Mouse NSC-34 nuclear proteins captured by Malat1 fragment 5 versus a control RNA

In this experiment the fifth of 14 consecutive 500-nucleotide segments of the mouse long non-coding RNA Malat1, counted from the 5′ end, served as bait. The segment carried a biotin-binding aptamer and was immobilised on streptavidin beads. It was incubated with nuclear extract of NSC-34 motor-neuron-like cells. Bound proteins were compared with those on an unrelated control RNA using dimethyl labelling with a label swap.

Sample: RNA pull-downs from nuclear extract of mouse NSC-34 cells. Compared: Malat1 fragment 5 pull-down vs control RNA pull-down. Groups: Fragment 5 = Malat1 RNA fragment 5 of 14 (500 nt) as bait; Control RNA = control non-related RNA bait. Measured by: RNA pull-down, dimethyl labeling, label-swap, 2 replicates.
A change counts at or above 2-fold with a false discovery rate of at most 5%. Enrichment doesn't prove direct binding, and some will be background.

Of 709 proteins tested, 8 were enriched.

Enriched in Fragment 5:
Brd2, Bromodomain-containing protein 2; 5×, 2/2 agree
Ubtf, Nucleolar transcription factor 1; 4.5×, 2/2 agree
Brd3, Bromodomain-containing protein 3; 4.2×, 2/2 agree
Zranb2, Zinc finger Ran-binding domain-containing protein 2; 4.1×, 2/2 agree
Nolc1, Nucleolar and coiled-body phosphoprotein 1; 4×, 2/2 agree
Adarb1, Double-stranded RNA-specific editase 1; 2.7×, 2/2 agree
Chd9/Chd8/Chd6, Chromodomain-helicase-DNA-binding protein 9; 2.3×, 2/2 agree
Sub1, Activated RNA polymerase II transcriptional coactivator p15; 2.3×, 2/2 agree

The bromodomain proteins Brd2 and Brd3 are enriched, along with Ubtf, Nolc1 and Sub1, which are associated with transcription and the nucleolus. The RNA-binding proteins Zranb2 and ADAR2 (Adarb1) are also enriched. The assay reflects binding in nuclear extract, not necessarily in intact cells.